== Blood metabolite changes two hours after an oral glucose load in adolescents with PCOS (negative-mode LC-MS) ==

Adolescents with polycystic ovary syndrome (PCOS) took an oral glucose tolerance test. EDTA blood drawn 120 minutes after the glucose drink was compared with fasting blood. The rise in insulin after glucose intake suppresses the release of fatty acids from adipose tissue.

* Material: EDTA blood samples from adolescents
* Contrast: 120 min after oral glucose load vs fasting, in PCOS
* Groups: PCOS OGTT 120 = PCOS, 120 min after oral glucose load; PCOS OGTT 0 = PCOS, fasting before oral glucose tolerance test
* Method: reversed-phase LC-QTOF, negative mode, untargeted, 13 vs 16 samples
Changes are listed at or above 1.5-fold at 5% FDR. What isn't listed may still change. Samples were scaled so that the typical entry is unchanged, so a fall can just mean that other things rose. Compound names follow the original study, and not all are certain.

Of 57 compounds compared, 1 was higher and 10 lower in “PCOS OGTT 120” than in “PCOS OGTT 0”.

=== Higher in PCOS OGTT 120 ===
Tricosanoic acid: 1.7-fold, 12/13 agree, q=0.007.

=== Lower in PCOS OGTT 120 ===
Oleic acid: 4.4-fold, 13/13 agree, q=5e-09; Myristoleic acid: 3.7-fold, 13/13 agree, q=2e-10; FA 20:1: 3.6-fold, 13/13 agree, q=7e-07; Palmitic acid: 2.9-fold, 13/13 agree, q=5e-07; Linoleic acid: 2.8-fold, 13/13 agree, q=2e-07; Palmitoleic acid: 2.6-fold, 13/13 agree, q=2e-08; Docosahexaenoic acid: 2.2-fold, 12/13 agree, q=4e-05; Lauric acid: 2.1-fold, 13/13 agree, q=5e-07; Phytanic acid: 1.7-fold, 12/13 agree, q=5e-05; Erucic acid: 1.7-fold, 12/13 agree, q=0.002.

The falls are in free fatty acids, such as oleic, myristoleic and palmitic acid, consistent with insulin-mediated suppression of lipolysis.